== Interaction partners of CHEK2 K373E versus wild-type CHEK2 in etoposide-treated human MDA-MB-231 cells ==

CHEK2 (checkpoint kinase 2) is activated by ATM after DNA double-strand breaks and phosphorylates targets that halt the cell cycle and promote repair. FLAG-tagged wild-type CHEK2 or the cancer-associated kinase-domain missense variant K373E was expressed in MDA-MB-231 breast cancer cells treated with etoposide, a topoisomerase II poison that creates double-strand breaks. The bait and its associated proteins were then purified with anti-FLAG beads and compared.

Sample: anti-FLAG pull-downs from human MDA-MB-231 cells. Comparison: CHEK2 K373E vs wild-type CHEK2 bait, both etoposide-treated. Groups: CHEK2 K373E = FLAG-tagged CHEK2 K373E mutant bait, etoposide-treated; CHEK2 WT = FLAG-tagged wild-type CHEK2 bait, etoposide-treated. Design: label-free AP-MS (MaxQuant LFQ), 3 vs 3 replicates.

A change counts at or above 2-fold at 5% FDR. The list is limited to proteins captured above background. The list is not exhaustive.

Of 910 proteins compared, 3 were higher and 1 lower in “CHEK2 K373E” than in “CHEK2 WT”.

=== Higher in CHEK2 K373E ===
- 5'-3' exoribonuclease 2 (XRN2) [13×]
- X-ray repair cross-complementing protein 6 (XRCC6) [9.4×]
- X-ray repair cross-complementing protein 5 (XRCC5) [7.4×]

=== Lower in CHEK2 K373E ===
- Casein kinase II subunit beta (CSNK2B) [2×]

The Ku heterodimer (XRCC6 and XRCC5), which binds broken DNA ends, and the RNA/DNA-associated exonuclease XRN2 are recovered more with the mutant bait. These nucleic-acid-binding proteins often appear as background in pull-downs, so higher recovery may reflect more DNA-associated material rather than a direct interaction. The casein kinase 2 regulatory subunit CSNK2B, a known CHEK2 partner, is recovered less.